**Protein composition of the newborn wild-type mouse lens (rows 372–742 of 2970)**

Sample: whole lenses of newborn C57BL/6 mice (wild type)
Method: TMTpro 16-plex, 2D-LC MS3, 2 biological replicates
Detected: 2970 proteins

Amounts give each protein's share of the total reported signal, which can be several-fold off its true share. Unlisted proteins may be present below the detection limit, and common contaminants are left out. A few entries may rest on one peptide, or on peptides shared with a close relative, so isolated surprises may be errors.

372. Psmb3 – Proteasome subunit beta type-3: 250 ppm
373. Nme1 – Nucleoside diphosphate kinase A: 250 ppm
374. Cald1 – Caldesmon 1: 250 ppm
375. Rhoa – Transforming protein RhoA: 250 ppm
376. Ddx5 – Probable ATP-dependent RNA helicase DDX5: 250 ppm
377. Apex1 – DNA repair nuclease/redox regulator APEX1: 250 ppm
378. Aco2 – Aconitate hydratase, mitochondrial: 240 ppm
379. Psmd3 – 26S proteasome non-ATPase regulatory subunit 3: 240 ppm
380. Cs – Citrate synthase, mitochondrial: 240 ppm
381. H3c2 – Histone H3.2: 240 ppm
382. Uqcrc1 – Cytochrome b-c1 complex subunit 1, mitochondrial: 240 ppm
383. Arvcf – Splicing regulator ARVCF: 240 ppm
384. Psmc5 – 26S proteasome regulatory subunit 8: 240 ppm
385. Eml2 – Echinoderm microtubule-associated protein-like 2: 240 ppm
386. Ap2b1 – AP-2 complex subunit beta: 240 ppm
387. Rpl15 – Large ribosomal subunit protein eL15: 240 ppm
388. Vars1 – Valine--tRNA ligase: 240 ppm
389. Rtcb – RNA-splicing ligase RtcB homolog: 240 ppm
390. Psmd6 – 26S proteasome non-ATPase regulatory subunit 6: 240 ppm
391. Nudc – Nuclear migration protein nudC: 230 ppm
392. Add2 – Beta-adducin: 230 ppm
393. Lrrc59 – Leucine-rich repeat-containing protein 59: 230 ppm
394. Macroh2a1 – Core histone macro-H2A.1: 230 ppm
395. Copb2 – Coatomer subunit beta': 230 ppm
396. Plaat3 – Phospholipase A and acyltransferase 3: 230 ppm
397. Rnh1 – Ribonuclease inhibitor: 230 ppm
398. Psip1 – PC4 and SFRS1-interacting protein: 230 ppm
399. Lta4h – Leukotriene A-4 hydrolase: 230 ppm
400. Atp5po – ATP synthase peripheral stalk subunit OSCP, mitochondrial: 230 ppm
401. Epb41 – Protein 4.1: 230 ppm
402. Rpn2 – Dolichyl-diphosphooligosaccharide--protein glycosyltransferase subunit 2: 230 ppm
403. Cops2 – COP9 signalosome complex subunit 2: 230 ppm
404. Gars1 – Glycine--tRNA ligase: 230 ppm
405. Cops3 – COP9 signalosome complex subunit 3: 230 ppm
406. Eif2s2 – Eukaryotic translation initiation factor 2 subunit 2: 230 ppm
407. Psmc6 – 26S proteasome regulatory subunit 10B: 220 ppm
408. Txn – Thioredoxin: 220 ppm
409. Ssb – Lupus La protein homolog: 220 ppm
410. Psmb5 – Proteasome subunit beta type-5: 220 ppm
411. Btf3 – Transcription factor BTF3: 220 ppm
412. Rpl37a – Large ribosomal subunit protein eL43: 220 ppm
413. Immt – MICOS complex subunit Mic60: 220 ppm
414. Sf3b3 – Splicing factor 3B subunit 3: 220 ppm
415. Impdh2 – Inosine-5'-monophosphate dehydrogenase 2: 220 ppm
416. Psma3 – Proteasome subunit alpha type-3: 220 ppm
417. Nrcam – Neuronal cell adhesion molecule: 220 ppm
418. Hnrnpc – Heterogeneous nuclear ribonucleoproteins C1/C2: 220 ppm
419. Tubb4a – Tubulin beta-4A chain: 220 ppm
420. Anxa2 – Annexin A2: 220 ppm
421. Cul3 – Cullin-3: 220 ppm
422. Dbn1 – Drebrin: 220 ppm
423. Nsfl1c – NSFL1 cofactor p47: 220 ppm
424. Fbl – rRNA 2'-O-methyltransferase fibrillarin: 220 ppm
425. Pcbp1 – Poly(rC)-binding protein 1: 220 ppm
426. Coro1c – Coronin-1C: 220 ppm
427. Rac1 – Ras-related C3 botulinum toxin substrate 1: 220 ppm
428. Rpl38 – Large ribosomal subunit protein eL38: 220 ppm
429. Rps25 – Small ribosomal subunit protein eS25: 220 ppm
430. Naa50 – N-alpha-acetyltransferase 50: 220 ppm
431. Lamb1 – Laminin subunit beta-1: 220 ppm
432. Psmd12 – 26S proteasome non-ATPase regulatory subunit 12: 220 ppm
433. Rcn1 – Reticulocalbin-1: 220 ppm
434. Kif5b – Kinesin-1 heavy chain: 220 ppm
435. Uqcrc2 – Cytochrome b-c1 complex subunit 2, mitochondrial: 220 ppm
436. Rpl32 – Large ribosomal subunit protein eL32: 210 ppm
437. Grifin – Grifin: 210 ppm
438. Psmd14 – 26S proteasome non-ATPase regulatory subunit 14: 210 ppm
439. Ckap4 – Cytoskeleton-associated protein 4: 210 ppm
440. Pakap – PALM2-AKAP2 fusion protein: 210 ppm
441. Abce1 – ATP-binding cassette sub-family E member 1: 210 ppm
442. Tpp2 – Tripeptidyl-peptidase 2: 210 ppm
443. Dnm1l – Dynamin-1-like protein: 210 ppm
444. Top2b – DNA topoisomerase 2-beta: 210 ppm
445. Rps24 – Small ribosomal subunit protein eS24: 210 ppm
446. H2az1 – Histone H2A.Z: 210 ppm
447. Anp32a – Acidic leucine-rich nuclear phosphoprotein 32 family member A: 200 ppm
448. Gbf1 – Golgi-specific brefeldin A-resistance guanine nucleotide exchange factor 1: 200 ppm
449. Psma5 – Proteasome subunit alpha type-5: 200 ppm
450. Atp1a1 – Sodium/potassium-transporting ATPase subunit alpha-1: 200 ppm
451. Eif4g2 – Eukaryotic translation initiation factor 4 gamma 2: 200 ppm
452. Hnrnpa3 – Heterogeneous nuclear ribonucleoprotein A3: 200 ppm
453. Fscn1 – Fascin: 200 ppm
454. Pgm5 – Phosphoglucomutase-like protein 5: 200 ppm
455. Bcap31 – B-cell receptor-associated protein 31: 200 ppm
456. Arhgdia – Rho GDP-dissociation inhibitor 1: 200 ppm
457. Eif3i – Eukaryotic translation initiation factor 3 subunit I: 200 ppm
458. Klc1 – Kinesin light chain 1: 200 ppm
459. Arcn1 – Coatomer subunit delta: 200 ppm
460. Erp29 – Endoplasmic reticulum resident protein 29: 200 ppm
461. Cadm1 – Cell adhesion molecule 1: 200 ppm
462. Lap3 – Cytosol aminopeptidase: 200 ppm
463. Atp5pd – ATP synthase peripheral stalk subunit d, mitochondrial: 200 ppm
464. Farsb – Phenylalanine--tRNA ligase beta subunit: 200 ppm
465. Prdx6 – Peroxiredoxin-6: 200 ppm
466. Epb41l3 – Band 4.1-like protein 3: 200 ppm
467. Ola1 – Obg-like ATPase 1: 190 ppm
468. Hspg2 – Basement membrane-specific heparan sulfate proteoglycan core protein: 190 ppm
469. Vdac3 – Non-selective voltage-gated ion channel VDAC3: 190 ppm
470. Cdc42 – Cell division control protein 42 homolog: 190 ppm
471. Pafah1b2 – Platelet-activating factor acetylhydrolase IB subunit alpha2: 190 ppm
472. Cad – Multifunctional protein CAD: 190 ppm
473. Tars1 – Threonine--tRNA ligase 1, cytoplasmic: 190 ppm
474. Napa – Alpha-soluble NSF attachment protein: 190 ppm
475. Pcna – Proliferating cell nuclear antigen: 190 ppm
476. Cpt2 – Carnitine O-palmitoyltransferase 2, mitochondrial: 190 ppm
477. Eif4b – Eukaryotic translation initiation factor 4B: 190 ppm
478. Capzb – F-actin-capping protein subunit beta: 190 ppm
479. Cyrib – CYFIP-related Rac1 interactor B: 190 ppm
480. Tubb2b – Tubulin beta-2B chain: 190 ppm
481. Rab2a – Ras-related protein Rab-2A: 190 ppm
482. Hdlbp – Vigilin: 190 ppm
483. Atp6v1b2 – V-type proton ATPase subunit B, brain isoform: 190 ppm
484. Nif3l1 – NIF3-like protein 1: 190 ppm
485. Stat1 – Signal transducer and activator of transcription 1: 190 ppm
486. Aimp1 – Aminoacyl tRNA synthase complex-interacting multifunctional protein 1: 190 ppm
487. Slc25a3 – Solute carrier family 25 member 3: 180 ppm
488. Psmb2 – Proteasome subunit beta type-2: 180 ppm
489. Glrx3 – Glutaredoxin-3: 180 ppm
490. Psmd7 – 26S proteasome non-ATPase regulatory subunit 7: 180 ppm
491. Cttn – Src substrate cortactin: 180 ppm
492. Hsph1 – Heat shock protein 105 kDa: 180 ppm
493. Asl – Argininosuccinate lyase: 180 ppm
494. Ppid – Peptidyl-prolyl cis-trans isomerase D: 180 ppm
495. Ap2m1 – AP-2 complex subunit mu: 180 ppm
496. Psme1 – Proteasome activator complex subunit 1: 180 ppm
497. Dnaja2 – DnaJ homolog subfamily A member 2: 180 ppm
498. Snrnp200 – U5 small nuclear ribonucleoprotein 200 kDa helicase: 180 ppm
499. Nmt1 – Glycylpeptide N-tetradecanoyltransferase 1: 180 ppm
500. Hmga2 – High mobility group protein HMGI-C: 180 ppm
501. G6pdx – Glucose-6-phosphate 1-dehydrogenase X: 180 ppm
502. Ddx39b – Spliceosome RNA helicase Ddx39b: 180 ppm
503. Rab10 – Ras-related protein Rab-10: 180 ppm
504. Csnk2a1 – Casein kinase II subunit alpha: 180 ppm
505. Sec31a – Protein transport protein Sec31A: 180 ppm
506. Actr2 – Actin-related protein 2: 180 ppm
507. Plaa – Phospholipase A-2-activating protein: 180 ppm
508. Itgb1 – Integrin beta-1: 180 ppm
509. Psma4 – Proteasome subunit alpha type-4: 180 ppm
510. Hmga1 – High mobility group protein HMG-I/HMG-Y: 180 ppm
511. Map1b – Microtubule-associated protein 1B: 180 ppm
512. Psma7 – Proteasome subunit alpha type-7: 180 ppm
513. Calm1 – Calmodulin-1: 170 ppm
514. Pitpna – Phosphatidylinositol transfer protein alpha isoform: 170 ppm
515. Atp5f1c – ATP synthase F(1) complex subunit gamma, mitochondrial: 170 ppm
516. Rpl26 – Large ribosomal subunit protein uL24: 170 ppm
517. Dld – Dihydrolipoyl dehydrogenase, mitochondrial: 170 ppm
518. Tecr – Very-long-chain enoyl-CoA reductase: 170 ppm
519. Rps21 – Small ribosomal subunit protein eS21: 170 ppm
520. Sorbs1 – Sorbin and SH3 domain-containing protein 1: 170 ppm
521. Csde1 – Cold shock domain-containing protein E1: 170 ppm
522. Gdi1 – Rab GDP dissociation inhibitor alpha: 170 ppm
523. Strap – Serine-threonine kinase receptor-associated protein: 170 ppm
524. Akr1a1 – Aldo-keto reductase family 1 member A1: 170 ppm
525. Eif1 – Eukaryotic translation initiation factor 1: 170 ppm
526. Dnajc7 – DnaJ homolog subfamily C member 7: 170 ppm
527. Prpf8 – Pre-mRNA-processing-splicing factor 8: 170 ppm
528. Pak2 – Serine/threonine-protein kinase PAK 2: 170 ppm
529. Usp10 – Ubiquitin carboxyl-terminal hydrolase 10: 170 ppm
530. Tppp3 – Tubulin polymerization-promoting protein family member 3: 170 ppm
531. Vcl – Vinculin: 170 ppm
532. Rab14 – Ras-related protein Rab-14: 170 ppm
533. Fh – Fumarate hydratase, mitochondrial: 160 ppm
534. Snx6 – Sorting nexin-6: 160 ppm
535. Fubp1 – Far upstream element-binding protein 1: 160 ppm
536. Arpc2 – Actin-related protein 2/3 complex subunit 2: 160 ppm
537. Basp1 – Brain acid soluble protein 1: 160 ppm
538. Prdx5 – Peroxiredoxin-5, mitochondrial: 160 ppm
539. Septin2 – Septin-2: 160 ppm
540. Tpm3-rs7 – Tropomyosin 3, related sequence 7: 160 ppm
541. Dnaja1 – DnaJ homolog subfamily A member 1: 160 ppm
542. Mapre1 – Microtubule-associated protein RP/EB family member 1: 160 ppm
543. Psmb7 – Proteasome subunit beta type-7: 160 ppm
544. Ywhaq – 14-3-3 protein theta: 160 ppm
545. Ubr4 – E3 ubiquitin-protein ligase UBR4: 160 ppm
546. Idi1 – Isopentenyl-diphosphate Delta-isomerase 1: 160 ppm
547. Avil – Advillin: 160 ppm
548. Celf1 – CUGBP Elav-like family member 1: 160 ppm
549. Arpc1a – Actin-related protein 2/3 complex subunit 1A: 160 ppm
550. Hnrnpa1 – Heterogeneous nuclear ribonucleoprotein A1: 160 ppm
551. Rtn4 – Reticulon-4: 160 ppm
552. Eif3g – Eukaryotic translation initiation factor 3 subunit G: 160 ppm
553. Pitrm1 – Presequence protease, mitochondrial: 160 ppm
554. Capn2 – Calpain-2 catalytic subunit: 160 ppm
555. Psmb1 – Proteasome subunit beta type-1: 160 ppm
556. Chmp4b – Charged multivesicular body protein 4b: 160 ppm
557. Arl3 – ADP-ribosylation factor-like protein 3: 160 ppm
558. Mif – Macrophage migration inhibitory factor: 150 ppm
559. Ddx19a – ATP-dependent RNA helicase DDX19A: 150 ppm
560. Pdlim1 – PDZ and LIM domain protein 1: 150 ppm
561. Cdh2 – Cadherin-2: 150 ppm
562. Nt5dc2 – 5'-nucleotidase domain containing 2: 150 ppm
563. Hip1 – Huntingtin-interacting protein 1: 150 ppm
564. Dctn2 – Dynactin subunit 2: 150 ppm
565. Ap1b1 – AP-1 complex subunit beta-1: 150 ppm
566. Etfa – Electron transfer flavoprotein subunit alpha, mitochondrial: 150 ppm
567. Tln2 – Talin-2: 150 ppm
568. Lrpap1 – Alpha-2-macroglobulin receptor-associated protein: 150 ppm
569. Mapk1 – Mitogen-activated protein kinase 1: 150 ppm
570. Ak2 – Adenylate kinase 2, mitochondrial: 150 ppm
571. RTRAF – RNA transcription, translation and transport factor protein: 150 ppm
572. Hmgb3 – High mobility group protein B3: 150 ppm
573. Pcbp2 – Poly(rC)-binding protein 2: 150 ppm
574. Eif3d – Eukaryotic translation initiation factor 3 subunit D: 150 ppm
575. Eif2a – Eukaryotic translation initiation factor 2A: 150 ppm
576. Eif3m – Eukaryotic translation initiation factor 3 subunit M: 150 ppm
577. Cyb5r3 – NADH-cytochrome b5 reductase 3: 150 ppm
578. Myl6 – Myosin light polypeptide 6: 150 ppm
579. Cops6 – COP9 signalosome complex subunit 6: 150 ppm
580. Mthfd1l – Monofunctional C1-tetrahydrofolate synthase, mitochondrial: 150 ppm
581. Uba2 – SUMO-activating enzyme subunit 2: 150 ppm
582. Cryz – Quinone oxidoreductase: 150 ppm
583. Cdv3 – Protein CDV3: 150 ppm
584. Hectd1 – E3 ubiquitin-protein ligase HECTD1: 150 ppm
585. Snx5 – Sorting nexin-5: 140 ppm
586. Tsn – Translin: 140 ppm
587. Rad23b – UV excision repair protein RAD23 homolog B: 140 ppm
588. Hspb1 – Heat shock protein beta-1: 140 ppm
589. Hadha – Trifunctional enzyme subunit alpha, mitochondrial: 140 ppm
590. Psmd8 – 26S proteasome non-ATPase regulatory subunit 8: 140 ppm
591. Rps29 – Small ribosomal subunit protein uS14: 140 ppm
592. Ranbp1 – Ran-specific GTPase-activating protein: 140 ppm
593. Rpl36 – Large ribosomal subunit protein eL36: 140 ppm
594. Ruvbl2 – RuvB-like 2: 140 ppm
595. Elp1 – Elongator complex protein 1: 140 ppm
596. Tbcb – Tubulin-folding cofactor B: 140 ppm
597. G3bp1 – Ras GTPase-activating protein-binding protein 1: 140 ppm
598. Dnpep – Aspartyl aminopeptidase: 140 ppm
599. Nrdc – Nardilysin: 140 ppm
600. Arhgap1 – Rho GTPase-activating protein 1: 140 ppm
601. Ilf2 – Interleukin enhancer-binding factor 2: 140 ppm
602. Aldh9a1 – 4-trimethylaminobutyraldehyde dehydrogenase: 140 ppm
603. Eci1 – Enoyl-CoA delta isomerase 1, mitochondrial: 140 ppm
604. Adprh – ADP-ribosylhydrolase ARH1: 140 ppm
605. Hadh – Hydroxyacyl-coenzyme A dehydrogenase, mitochondrial: 140 ppm
606. Sub1 – Activated RNA polymerase II transcriptional coactivator p15: 140 ppm
607. Pcmt1 – Protein-L-isoaspartate(D-aspartate) O-methyltransferase: 140 ppm
608. Uggt1 – UDP-glucose:glycoprotein glucosyltransferase 1: 140 ppm
609. Lamc1 – Laminin subunit gamma-1: 140 ppm
610. Ddx17 – Probable ATP-dependent RNA helicase DDX17: 140 ppm
611. Atp6v1a – V-type proton ATPase catalytic subunit A: 140 ppm
612. Msn – Moesin: 140 ppm
613. Rilpl1 – RILP-like protein 1: 140 ppm
614. Psme4 – Proteasome activator complex subunit 4: 140 ppm
615. Ugp2 – UTP--glucose-1-phosphate uridylyltransferase: 140 ppm
616. Tbca – Tubulin-specific chaperone A: 140 ppm
617. Fis1 – Mitochondrial fission 1 protein: 130 ppm
618. Cndp2 – Cytosolic non-specific dipeptidase: 130 ppm
619. Ipo4 – Importin-4: 130 ppm
620. Dpp3 – Dipeptidyl peptidase 3: 130 ppm
621. Ube2k – Ubiquitin-conjugating enzyme E2 K: 130 ppm
622. Cnn3 – Calponin-3: 130 ppm
623. Rrbp1 – Ribosome-binding protein 1: 130 ppm
624. Srp72 – Signal recognition particle subunit SRP72: 130 ppm
625. Bcl2l13 – Bcl-2-like protein 13: 130 ppm
626. Upf1 – Regulator of nonsense transcripts 1: 130 ppm
627. Memo1 – Protein MEMO1: 130 ppm
628. Phb1 – Prohibitin 1: 130 ppm
629. G3bp2 – Ras GTPase-activating protein-binding protein 2: 130 ppm
630. Sbds – Ribosome maturation protein SBDS: 130 ppm
631. Pafah1b3 – Platelet-activating factor acetylhydrolase IB subunit alpha1: 130 ppm
632. Gls – Glutaminase kidney isoform, mitochondrial: 130 ppm
633. Rps27l – Small ribosomal subunit protein eS27-like: 130 ppm
634. Iqgap1 – Ras GTPase-activating-like protein IQGAP1: 130 ppm
635. Adk – Adenosine kinase: 130 ppm
636. Hars1 – Histidine--tRNA ligase, cytoplasmic: 130 ppm
637. Nop58 – Nucleolar protein 58: 130 ppm
638. Actr3 – Actin-related protein 3: 130 ppm
639. Chordc1 – Cysteine and histidine-rich domain-containing protein 1: 130 ppm
640. Hmgn1 – Non-histone chromosomal protein HMG-14: 120 ppm
641. Apeh – Acylamino-acid-releasing enzyme: 120 ppm
642. Rab11a – Ras-related protein Rab-11A: 120 ppm
643. Osbp – Oxysterol-binding protein 1: 120 ppm
644. Prmt5 – Protein arginine N-methyltransferase 5: 120 ppm
645. Atp6v1e1 – V-type proton ATPase subunit E 1: 120 ppm
646. Etfb – Electron transfer flavoprotein subunit beta: 120 ppm
647. Ube2v1 – Ubiquitin-conjugating enzyme E2 variant 1: 120 ppm
648. Caprin1 – Caprin-1: 120 ppm
649. Xpo7 – Exportin-7: 120 ppm
650. Tnrc6b – Trinucleotide repeat-containing gene 6B protein: 120 ppm
651. Czib – CXXC motif containing zinc binding protein: 120 ppm
652. Nek9 – Serine/threonine-protein kinase Nek9: 120 ppm
653. Copg1 – Coatomer subunit gamma-1: 120 ppm
654. Ehd1 – EH domain-containing protein 1: 120 ppm
655. Tufm – Elongation factor Tu, mitochondrial: 120 ppm
656. Ruvbl1 – RuvB-like 1: 120 ppm
657. Lgals1 – Galectin-1: 120 ppm
658. Atp5pb – ATP synthase peripheral stalk subunit b, mitochondrial: 120 ppm
659. Ahsa1 – Activator of 90 kDa heat shock protein ATPase homolog 1: 120 ppm
660. Dync1li1 – Cytoplasmic dynein 1 light intermediate chain 1: 120 ppm
661. Arpc4 – Actin-related protein 2/3 complex subunit 4: 120 ppm
662. Srsf1 – Serine/arginine-rich splicing factor 1: 120 ppm
663. Septin7 – Septin-7: 120 ppm
664. Pgls – 6-phosphogluconolactonase: 120 ppm
665. Vps29 – Vacuolar protein sorting-associated protein 29: 120 ppm
666. Dnajc13 – DnaJ heat shock protein family (Hsp40) member C13: 120 ppm
667. Cul1 – Cullin-1: 120 ppm
668. Snu13 – NHP2-like protein 1: 120 ppm
669. Sumo2 – Small ubiquitin-related modifier 2: 120 ppm
670. Eif3k – Eukaryotic translation initiation factor 3 subunit K: 120 ppm
671. Ndufa4 – Cytochrome c oxidase subunit NDUFA4: 120 ppm
672. H1-0 – Histone H1.0: 120 ppm
673. Wars1 – Tryptophan--tRNA ligase, cytoplasmic: 120 ppm
674. Ddah2 – Putative hydrolase DDAH2: 120 ppm
675. Oga – Protein O-GlcNAcase: 120 ppm
676. Hspa4l – Heat shock 70 kDa protein 4L: 120 ppm
677. Nasp – Nuclear autoantigenic sperm protein: 120 ppm
678. Ggct – Gamma-glutamylcyclotransferase: 120 ppm
679. Scrn1 – Secernin-1: 120 ppm
680. Rpl34 – Large ribosomal subunit protein eL34: 120 ppm
681. S100a4 – Protein S100-A4: 120 ppm
682. Coro2b – Coronin-2B: 120 ppm
683. Pafah1b1 – Platelet-activating factor acetylhydrolase IB subunit beta: 120 ppm
684. Matr3 – Matrin-3: 120 ppm
685. Snrpd2 – Small nuclear ribonucleoprotein Sm D2: 120 ppm
686. Ogdh – 2-oxoglutarate dehydrogenase complex component E1: 120 ppm
687. Pfn2 – Profilin-2: 120 ppm
688. Vps35 – Vacuolar protein sorting-associated protein 35: 120 ppm
689. Gps1 – COP9 signalosome complex subunit 1: 120 ppm
690. Rpl22l1 – Ribosomal protein eL22-like 1: 110 ppm
691. Acat1 – Acetyl-CoA acetyltransferase, mitochondrial: 110 ppm
692. Eif4a3 – Eukaryotic initiation factor 4A-III: 110 ppm
693. Tubb6 – Tubulin beta-6 chain: 110 ppm
694. Vapa – Vesicle-associated membrane protein-associated protein A: 110 ppm
695. Cab39 – Calcium-binding protein 39: 110 ppm
696. Ptbp1 – Polypyrimidine tract-binding protein 1: 110 ppm
697. Shmt2 – Serine hydroxymethyltransferase, mitochondrial: 110 ppm
698. Vat1 – Synaptic vesicle membrane protein VAT-1 homolog: 110 ppm
699. Arf4 – ADP-ribosylation factor 4: 110 ppm
700. Txnl1 – Thioredoxin-like protein 1: 110 ppm
701. Suclg1 – Succinate--CoA ligase [ADP/GDP-forming] subunit alpha, mitochondrial: 110 ppm
702. Rala – Ras-related protein Ral-A: 110 ppm
703. Phb2 – Prohibitin-2: 110 ppm
704. Ube2l3 – Ubiquitin-conjugating enzyme E2 L3: 110 ppm
705. Ptpru – Receptor-type tyrosine-protein phosphatase U: 110 ppm
706. Pea15 – Astrocytic phosphoprotein PEA-15: 110 ppm
707. Hint1 – Adenosine 5'-monophosphoramidase HINT1: 110 ppm
708. Lrpprc – Leucine-rich PPR motif-containing protein, mitochondrial: 110 ppm
709. Scp2 – Sterol carrier protein 2: 110 ppm
710. Rab7a – Ras-related protein Rab-7a: 110 ppm
711. Adsl – Adenylosuccinate lyase: 110 ppm
712. Add1 – Alpha-adducin: 110 ppm
713. Cul5 – Cullin-5: 110 ppm
714. Hmox1 – Heme oxygenase 1: 110 ppm
715. Cbr1 – Carbonyl reductase [NADPH] 1: 110 ppm
716. Rab1a – Ras-related protein Rab-1A: 110 ppm
717. Hdgf – Hepatoma-derived growth factor: 110 ppm
718. Actr1a – Alpha-centractin: 110 ppm
719. Farsa – Phenylalanine--tRNA ligase alpha subunit: 110 ppm
720. Dynll1 – Dynein light chain 1, cytoplasmic: 110 ppm
721. Get3 – ATPase GET3: 110 ppm
722. Aimp2 – Aminoacyl tRNA synthase complex-interacting multifunctional protein 2: 110 ppm
723. Hnrnpul2 – Heterogeneous nuclear ribonucleoprotein U-like protein 2: 110 ppm
724. Ap1g1 – AP-1 complex subunit gamma-1: 110 ppm
725. Cnbp – CCHC-type zinc finger nucleic acid binding protein: 110 ppm
726. Eftud2 – 116 kDa U5 small nuclear ribonucleoprotein component: 110 ppm
727. Uso1 – General vesicular transport factor p115: 110 ppm
728. Ndufs1 – NADH-ubiquinone oxidoreductase 75 kDa subunit, mitochondrial: 110 ppm
729. Sdha – Succinate dehydrogenase [ubiquinone] flavoprotein subunit, mitochondrial: 110 ppm
730. Sf3b2 – Splicing factor 3B subunit 2: 110 ppm
731. Gnb1 – Guanine nucleotide-binding protein G(I)/G(S)/G(T) subunit beta-1: 110 ppm
732. Tbcd – Tubulin-specific chaperone D: 110 ppm
733. Igf2r – Cation-independent mannose-6-phosphate receptor: 110 ppm
734. Psmd5 – 26S proteasome non-ATPase regulatory subunit 5: 110 ppm
735. Cops5 – COP9 signalosome complex subunit 5: 110 ppm
736. Ipo9 – Importin-9: 110 ppm
737. Elavl1 – ELAV-like protein 1: 100 ppm
738. Elob – Elongin-B: 100 ppm
739. Hbs1l – HBS1-like protein: 100 ppm
740. Glg1 – Golgi apparatus protein 1: 100 ppm
741. Ube2m – NEDD8-conjugating enzyme Ubc12: 100 ppm
742. Prkcsh – Glucosidase 2 subunit beta: 100 ppm